UBA3 NEDD8-activating enzyme E1 catalytic subunit, Homo sapiens (entries 1 to 272 of 818)

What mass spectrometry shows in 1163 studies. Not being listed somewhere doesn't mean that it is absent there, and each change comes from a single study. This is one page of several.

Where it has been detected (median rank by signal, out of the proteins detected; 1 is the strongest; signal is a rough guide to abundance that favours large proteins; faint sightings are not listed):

JJN-3 cells: no. 500 of 8400 (1 study)
NCI-H929 cells: no. 590 of 8500 (1 study)
myocardium: no. 500 of 6000 (1 study)
pancreatic stroma: no. 550 of 5300 (1 study)
low-grade serous ovarian cancer cells: no. 460 of 3400 (1 study)
SNU-423 cells: no. 650 of 6600 (1 study)
SK-MEL-239 cells: no. 570 of 4700 (1 study)
HUVEC-CS cells: no. 690 of 5900 (1 study)
mammary epithelial and breast cancer cell lines: no. 620 of 4300 (1 study)
lymphoma cell lines: no. 920 of 9100 (1 study)
WaGa cells (Homo sapiens with Merkel cell polyomavirus): no. 630 of 4200 (1 study)
cultured breast cell line: no. 820 of 6900 (1 study)
cholangiocytes: no. 860 of 7500 (1 study)
OECM-1 cells: no. 840 of 6700 (1 study)
NT2-D1 cells: no. 740 of 4800 (1 study)
1321N1 cells: no. 1100 of 11000 (1 study)
LGG275 astrocytoma cells: no. 810 of 5300 (1 study)
pancreatic stellate cells: no. 730 of 4200 (1 study)
OPM-2 cells: no. 1000 of 8100 (1 study)
entorhinal cortex: no. 780 of 4800 (1 study)
chronic lymphocytic leukemia cells: no. 700 of 3800 (3 studies, 680 to 1400)
lentoid bodies: no. 1100 of 8700 (1 study)
GAMG cells: no. 990 of 7000 (2 studies, 500 to 1500)
LP-1 cells: no. 1100 of 8100 (1 study)
placenta barrier model: no. 1000 of 7000 (1 study)
SNU-C5 cells (Homo sapiens with Escherichia coli): no. 1200 of 9100 (1 study)
DKFZ-BT66 cells: no. 920 of 5700 (1 study)
mobilized peripheral blood CD34+ cells: no. 1100 of 8300 (1 study)
iPSC-derived endothelial cells: no. 1000 of 6700 (1 study)
SNU-C5 cells: no. 1100 of 8000 (1 study)
stem cell-derived cardiomyocyte aggregates: no. 800 of 4000 (1 study)
PeTa cells: no. 770 of 3700 (1 study)
MKL-1 cells (Homo sapiens with Merkel cell polyomavirus): no. 800 of 3900 (1 study)
CD34+ hematopoietic stem/progenitor cells: no. 1100 of 7000 (1 study)
epithelial cells: no. 690 of 2900 (1 study)
SK-MEL-147 cells: no. 1200 of 8000 (1 study)
cervical squamous cell carcinoma cells: no. 1100 of 6300 (1 study)
LM3 cells: no. 970 of 5300 (1 study)
Patu-T cells: no. 710 of 2800 (1 study)
choroid plexus organoids: no. 1100 of 6300 (1 study)
SK-MEL-28 cells: no. 1100 of 7000 (2 studies, 1100 to 1200)
HFFF-TERT fibroblasts (Homo sapiens with human cytomegalovirus): no. 1000 of 5800 (1 study)
MNT-1 cells: no. 1000 of 5800 (2 studies, 750 to 1300)
medulloblastoma: no. 1200 of 7700 (2 studies, 1000 to 1400)
lung endothelial cells: no. 1300 of 8500 (1 study)
patient-derived tumoroids: no. 1100 of 6600 (1 study)
iPSC-derived myoblasts: no. 1100 of 5700 (1 study)
brain endothelial cells: no. 1300 of 8500 (1 study)
LOUCY cells: no. 850 of 3600 (1 study)
endothelial cells: no. 730 of 2700 (2 studies, 130 to 1300)
Burkitt lymphoma tumor: no. 990 of 4900 (1 study)
BT-20 cells: no. 1100 of 6000 (2 studies, 960 to 1300)
NALM-6 cells: no. 1300 of 8100 (1 study)
cardiac organoids: no. 1000 of 5200 (2 studies, 960 to 1100)
prostate cancer organoids: no. 1200 of 7100 (1 study)
DAOY cells: no. 1100 of 5900 (2 studies, 1000 to 1200)
brain organoids (Homo sapiens with Oropouche virus): no. 1100 of 5200 (1 study)
SEM cells: no. 1300 of 8100 (1 study)
blood: no. 860 of 3400 (1 study)
cancer-associated fibroblasts: no. 1200 of 6700 (2 studies, 1100 to 1300)
U1 cells (Homo sapiens with Human immunodeficiency virus 1): no. 1200 of 6400 (1 study)
organotypic epidermis: no. 1200 of 6700 (1 study)
synovial fibroblasts: no. 1200 of 6000 (1 study)
A375 cells: no. 1100 of 5800 (15 studies, middle half 1000 to 1600)
LS1034 cells: no. 1300 of 7900 (1 study)
leukemic stem/progenitor cells: no. 1300 of 7800 (1 study)
COR-L24 cells: no. 1400 of 8500 (1 study)
carotid atherosclerotic plaque: no. 1000 of 4400 (1 study)
PSN1 cells: no. 1400 of 8900 (1 study)
appendix: no. 680 of 2000 (1 study)
kidney endothelial cells: no. 1400 of 8500 (1 study)
Ewing sarcoma xenograft tumors (Homo sapiens with Mus musculus): no. 1100 of 5600 (1 study)
HUVEC: no. 1200 of 6300 (6 studies, 1100 to 1400)
hTERT RPE-1 cells: no. 1300 of 7100 (3 studies, 1100 to 1600)
AML cells: no. 1200 of 5800 (4 studies, 1100 to 2100)
stem cell-derived cerebral organoids: no. 1200 of 5600 (1 study)
tear fluid: no. 870 of 3100 (3 studies, 720 to 1800)
H9 embryonic stem cells: no. 1100 of 4600 (1 study)
cardiac endothelial cells: no. 1400 of 8400 (1 study)
LNCaP cells: no. 1100 of 5000 (8 studies, middle half 950 to 1500)
SCaBER cells: no. 1100 of 5400 (1 study)
medulloblastoma tumor: no. 1400 of 8300 (1 study)
liver endothelial cells: no. 1400 of 8400 (1 study)
neuroepithelial stem cells: no. 900 of 3200 (1 study)
heart left ventricle: no. 1000 of 4300 (4 studies, 850 to 2400)
KBM-7 cells: no. 1400 of 7500 (1 study)
luminal progenitor cells: no. 1200 of 5800 (1 study)
induced regulatory T cells: no. 940 of 3500 (1 study)
HMEC-1 cells: no. 920 of 3300 (1 study)
red blood cells: no. 450 of 800 (4 studies, 260 to 570)
ME-1 cells: no. 1200 of 5800 (1 study)
dermal microvascular endothelial cells: no. 1300 of 6700 (2 studies)
Ishikawa cells: no. 1200 of 5400 (2 studies)
activated CD4+ T cells: no. 950 of 3400 (1 study)
peripheral blood leukocytes: no. 1000 of 4100 (1 study)
U251 cells: no. 1200 of 5400 (3 studies, 1100 to 1800)
fibroblasts (Homo sapiens with human cytomegalovirus): no. 1300 of 6600 (1 study)
JeKo-1 cells: no. 1200 of 5500 (1 study)
differentiated neurons: no. 920 of 3200 (1 study)
DKFZ-BT40 cells: no. 1200 of 5600 (1 study)
Merkel cell carcinoma xenograft tumor (Homo sapiens with Mus musculus): no. 1700 of 11000 (1 study)
SU.86.86 cells: no. 1500 of 7900 (1 study)
CD4+CCR6+ T cells: no. 1200 of 5000 (1 study)
blood outgrowth endothelial cells: no. 1500 of 8300 (1 study)
melanoma: no. 1400 of 7300 (3 studies, 520 to 1700)
neurons: no. 1200 of 5800 (1 study)
memory T cells: no. 1200 of 5500 (1 study)
lung microvascular endothelial cells: no. 1100 of 4600 (1 study)
RS4;11 cells: no. 1300 of 5800 (1 study)
K029A cells: no. 1300 of 6600 (1 study)
intestinal epithelial cell monolayers: no. 1200 of 5500 (1 study)
cartilage chondrocytes: no. 920 of 3100 (1 study)
peripheral blood leukemia cells: no. 1200 of 5600 (3 studies, 870 to 1500)
enteroids: no. 1300 of 6300 (1 study)
NT2 cells: no. 1300 of 6100 (2 studies)
LS180 cells: no. 1700 of 11000 (1 study)
1BR3-hTERT cells: no. 1400 of 7400 (1 study)
IMR-90 cells: no. 1400 of 7500 (1 study)
WM239A cells: no. 1400 of 7200 (1 study)
2102Ep cells: no. 950 of 3200 (1 study)
umbilical vein endothelial cells: no. 1300 of 5600 (4 studies, 720 to 2000)
MOLT-4 cells: no. 1300 of 5600 (2 studies, 1200 to 1300)
iPSC-derived astrocytes (Homo sapiens with JC polyomavirus): no. 1500 of 7600 (1 study)
BT40 cells: no. 1200 of 4600 (1 study)
SiHa cells (Homo sapiens with Human papillomavirus type 16): no. 1100 of 3900 (1 study)
MM.1S cells: no. 1300 of 5600 (8 studies, middle half 1200 to 1400)
double-positive cells: no. 1300 of 5800 (1 study)
blastocyst: no. 1300 of 5800 (1 study)
CD8+ T cell clones: no. 920 of 2800 (1 study)
ovarian tumor: no. 1500 of 7300 (3 studies, 500 to 1900)
BJ-5ta cells: no. 1400 of 6400 (1 study)
glioblastoma stem cells: no. 1000 of 3400 (1 study)
differentiated neural progenitor cells: no. 1300 of 5900 (1 study)
aortic smooth muscle cells: no. 1300 of 5300 (1 study)
HCCLM3 cells: no. 1300 of 5800 (1 study)
left ventricle myocardium: no. 910 of 2700 (1 study)
BT-549 cells: no. 1400 of 5900 (4 studies, 900 to 2400)
induced neurons: no. 1400 of 5900 (5 studies, 1200 to 3200)
adipocytes: no. 1100 of 3700 (2 studies, 390 to 1800)
NCI-H1975 cells: no. 1300 of 5500 (2 studies, 1100 to 1600)
skin organoid epidermis: no. 1500 of 7100 (1 study)
EOL-1 cells: no. 1400 of 5900 (1 study)
NCI-H1568 cells: no. 1500 of 7200 (1 study)
BE(2)-C cells: no. 1300 of 5400 (2 studies, 1100 to 1600)
iPS cells: no. 1100 of 3800 (4 studies, 950 to 1500)
HL-60 cells: no. 1200 of 4600 (6 studies, 760 to 3300)
naive T cells: no. 1300 of 5400 (1 study)
naive pluripotent stem cells: no. 1200 of 4300 (1 study)
cerebral organoids: no. 1400 of 5700 (8 studies, middle half 1100 to 1600)
neuroblastoma cells: no. 1100 of 3800 (1 study)
iPSC-derived neuronal cells: no. 1600 of 7600 (1 study)
endometrium: no. 1100 of 4000 (1 study)
OVCAR-8 cells: no. 1400 of 6000 (3 studies, 820 to 2100)
A2780 cells: no. 1400 of 6100 (4 studies, 520 to 1700)
EGI-1 cells: no. 1400 of 5800 (1 study)
2-cell embryo: no. 1400 of 6100 (1 study)
LN-229 cells: no. 980 of 2900 (1 study)
Panc-1 cells: no. 1400 of 5600 (8 studies, middle half 1300 to 1700)
cancer cell lines: no. 1500 of 6900 (2 studies, 1200 to 1900)
iPSC-derived dopaminergic neurons: no. 1700 of 8800 (1 study)
articular chondrocytes: no. 1600 of 7200 (1 study)
cultured cancer cells: no. 1700 of 8300 (1 study)
blood platelets: no. 1000 of 3200 (3 studies, 840 to 1300)
DU145 cells: no. 1500 of 6200 (2 studies, 1400 to 1500)
H1299 cells: no. 1600 of 7300 (3 studies, 1400 to 2200)
UM-UC-3 cells: no. 1200 of 4100 (2 studies, 890 to 1500)
pancreatic duct-like organoids: no. 1300 of 5200 (2 studies, 1200 to 1500)
U937 cells: no. 1400 of 5400 (6 studies, 1100 to 1600)
iPSC-derived cortical neurons: no. 1400 of 5500 (2 studies, 1300 to 1400)
KG-1 cells: no. 1500 of 6000 (1 study)
SNU-387 cells: no. 1500 of 6300 (2 studies, 1000 to 2000)
cortical plate: no. 960 of 2600 (1 study)
HD-MB03 cells: no. 1200 of 4300 (2 studies, 680 to 1800)
Hep3B2.1-7 cells: no. 1500 of 6600 (1 study)
HEK293T cells: no. 1400 of 5400 (44 studies, middle half 1100 to 1700)
synovial membrane: no. 1600 of 7000 (1 study)
trophoblast stem cells: no. 1400 of 5200 (2 studies, 940 to 1800)
ovarian clear cell carcinoma cells: no. 1500 of 6100 (1 study)
limbal epithelial stem cells: no. 1200 of 4100 (1 study)
tumor pericytes: no. 1400 of 5600 (1 study)
HAP1 cells: no. 1600 of 7000 (12 studies, middle half 1200 to 2000)
iPSC-derived neurons: no. 1600 of 6800 (6 studies, 1200 to 2100)
SK-N-BE(2)-C cells: no. 1300 of 4700 (1 study)
mesenchymal stem cells: no. 1500 of 6300 (3 studies, 1400 to 1700)
aortic endothelial cells: no. 1500 of 6100 (2 studies, 1400 to 1700)
induced pluripotent stem cells: no. 1600 of 7000 (20 studies, middle half 1300 to 1800)
NCI-H1650 cells: no. 1100 of 3300 (1 study)
NIH:OVCAR-3 cells: no. 1400 of 4900 (1 study)
cortical organoids: no. 1400 of 4900 (4 studies, 760 to 1800)
dental pulp stem cells: no. 1300 of 4400 (1 study)
SH-SY5Y cells: no. 1700 of 7300 (14 studies, middle half 1400 to 1800)
HEK293 Flp-In cells: no. 1800 of 8400 (1 study)
peripheral blood mononuclear cells: no. 1500 of 5900 (5 studies, 730 to 1900)
AML blasts: no. 1500 of 5800 (2 studies, 1400 to 1500)
MDA-MB-468 cells: no. 1500 of 5600 (5 studies, 1200 to 1800)
SK-N-BE(2) cells: no. 1600 of 6600 (2 studies, 1500 to 1600)
N/TERT keratinocytes: no. 1300 of 4700 (1 study)
P12-ICHIKAWA cells: no. 1100 of 3300 (1 study)
HFFF-TERT fibroblasts (Homo sapiens with Vaccinia virus): no. 1600 of 6900 (2 studies, 1100 to 2200)
HFFF-TERT fibroblasts: no. 1600 of 6900 (2 studies, 1000 to 2200)
SGBS preadipocytes: no. 1000 of 2600 (1 study)
RPMI-8226 cells: no. 1500 of 6200 (2 studies, 1300 to 1800)
A1847 cells: no. 1300 of 4400 (1 study)
substantia nigra: no. 1400 of 5000 (2 studies)
Flp-In 293 cells: no. 1700 of 7700 (1 study)
SK-MEL-2 cells: no. 1600 of 6600 (1 study)
T cells: no. 1200 of 3900 (6 studies, 920 to 2500)
patient-derived glioblastoma cells: no. 1300 of 4100 (1 study)
SKM-1 cells: no. 1500 of 6000 (1 study)
RC-K8 cells: no. 1800 of 7800 (1 study)
brainstem organoids: no. 1100 of 3000 (1 study)
CD34+ bone marrow cells: no. 1300 of 4100 (1 study)
CCRF-CEM cells: no. 1200 of 3600 (1 study)
CD8+ CAR-T cells: no. 1600 of 6400 (1 study)
HBEC3-KT cells: no. 1400 of 4600 (1 study)
iPSC-derived midbrain progenitor cells: no. 1600 of 6700 (1 study)
Jurkat cells: no. 1600 of 6300 (16 studies, middle half 1300 to 2400)
HFFF2 cells: no. 1600 of 6700 (1 study)
EA.hy926 cells: no. 1800 of 7900 (2 studies, 1400 to 2200)
reticulocytes: no. 680 of 1200 (1 study)
SK-OV-3 cells: no. 1300 of 4400 (4 studies, 1200 to 1800)
HFFF2 cells (Homo sapiens with Human betaherpesvirus 5): no. 1700 of 6800 (1 study)
MIA PaCa-2 cells: no. 1400 of 5200 (11 studies, middle half 1400 to 1900)
ALL-SIL cells: no. 1200 of 3300 (1 study)
intervertebral disc: no. 750 of 1400 (1 study)
U2OS cells: no. 1400 of 5000 (19 studies, middle half 1300 to 1800)
PLB-985 cells: no. 1600 of 5900 (1 study)
stem cell-derived islets: no. 1400 of 4700 (1 study)
VCaP cells: no. 1600 of 6300 (2 studies, 1400 to 1900)
RKO cells: no. 1500 of 5600 (8 studies, middle half 1300 to 1900)
A549-hACE2 cells: no. 1700 of 6700 (1 study)
subcutaneous adipose tissue: no. 1300 of 3900 (3 studies, 1100 to 2900)
HT-1080 cells: no. 1400 of 5000 (5 studies, 1300 to 1900)
dorsolateral prefrontal cortex: no. 1100 of 2800 (1 study)
MelJuSo cells: no. 1500 of 5000 (2 studies, 1200 to 1800)
PL-21 cells: no. 1600 of 5700 (1 study)
gastric cancer cell lines: no. 1800 of 7500 (1 study)
valve interstitial cells: no. 1800 of 7600 (1 study)
A549 cells (Homo sapiens with Influenza B virus): no. 1500 of 5300 (1 study)
MOLM-13 cells: no. 1400 of 4800 (4 studies, 900 to 1600)
TT cells: no. 1900 of 8100 (1 study)
HEK293T cells (Homo sapiens with Severe acute respiratory syndrome coronavirus 2): no. 1500 of 5200 (1 study)
brain microvascular endothelial cells: no. 1400 of 4900 (5 studies, 1200 to 2700)
A431 cells: no. 1600 of 6200 (4 studies, 1300 to 4100)
PEER cells: no. 1200 of 3400 (1 study)
pancreatic tumor: no. 1900 of 8200 (2 studies, 1600 to 2200)
HepAD38 cells: no. 1400 of 4400 (1 study)
MFM223 and MDA-MB-231 cells: no. 1700 of 6900 (1 study)
epidermis: no. 1000 of 2400 (2 studies, 850 to 1200)
A549-hACE2 cells (Homo sapiens with Severe acute respiratory syndrome coronavirus 2): no. 1700 of 6700 (1 study)
B cells: no. 1100 of 2900 (3 studies, 230 to 3400)
SIG-M5 cells: no. 1600 of 5800 (1 study)
thymus: no. 1200 of 3100 (1 study)
293T cells: no. 1500 of 5400 (2 studies, 810 to 2300)
dermal lymphatic endothelial cells: no. 1400 of 4600 (1 study)
22Rv1 cells: no. 1500 of 5100 (8 studies, middle half 1100 to 1600)
NB4 cells: no. 1500 of 4900 (2 studies)
iPSC-derived midbrain dopaminergic neurons: no. 1700 of 6800 (2 studies, 1600 to 1900)
OV81.2 cells: no. 1800 of 7200 (1 study)
HEK293 cells: no. 1600 of 5900 (49 studies, middle half 1200 to 1900)
MKN cells: no. 1000 of 2200 (1 study)
iPSC-derived podocytes: no. 1200 of 3400 (1 study)
TEX cells: no. 1700 of 6800 (1 study)
A549 cells (Homo sapiens with Human adenovirus C serotype 5): no. 1600 of 5600 (1 study)
SNU-475 cells: no. 680 of 1000 (1 study)
NB1 cells: no. 1900 of 8300 (2 studies, 1500 to 2400)
meibomian gland carcinoma cells: no. 1300 of 3800 (1 study)
RPE1 cells: no. 1400 of 4600 (3 studies, 1300 to 2000)
ECRF24 cells: no. 1200 of 3300 (1 study)
IGROV1 cells: no. 1500 of 5200 (1 study)
BeWo b30 cells: no. 1400 of 4000 (1 study)
sperm: no. 1400 of 4500 (6 studies, 1100 to 2200)